**cdd (Cytidine deaminase), Bacillus subtilis**

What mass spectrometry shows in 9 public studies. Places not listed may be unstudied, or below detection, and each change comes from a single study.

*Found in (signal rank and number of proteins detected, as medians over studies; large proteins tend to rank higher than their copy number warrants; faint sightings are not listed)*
  spores and germinating cells | no. 360 of 1500 (1 study)
  cultured cells | no. 710 of 1600 (5 studies, 310 to 870)
  spores | no. 680 of 1300 (1 study)
  pellicle biofilm | no. 1100 of 2500 (1 study)

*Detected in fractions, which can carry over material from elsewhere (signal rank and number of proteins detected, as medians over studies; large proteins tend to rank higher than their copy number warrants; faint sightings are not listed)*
  cultured cells, soluble fraction | no. 310 of 1700 (1 study)

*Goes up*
  30 min at 54 °C vs before heat shock, wild type [Bacillus subtilis cultures grown in LB medium at 37 °C]: quantified only in WT 30 min (n=3)
  60 min at 54 °C vs before heat shock, wild type [Bacillus subtilis cultures grown in LB medium at 37 °C]: quantified only in WT 60 min (n=3)
  ymcA deletion vs wild type, before heat shock [Bacillus subtilis cultures grown in LB medium at 37 °C]: quantified only in ymcA 0 min (n=3)
  transition phase vs late exponential phase, ymcA deletion [Bacillus subtilis 168 cells grown in LB]: 1.5-fold (n=4)

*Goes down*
  20 h vs 8 h of biofilm growth [pellicle biofilm of Bacillus subtilis NCIB 3610]: 4.2-fold (n=3)
  32 h vs 8 h of biofilm growth [pellicle biofilm of Bacillus subtilis NCIB 3610]: 5.3-fold (n=3)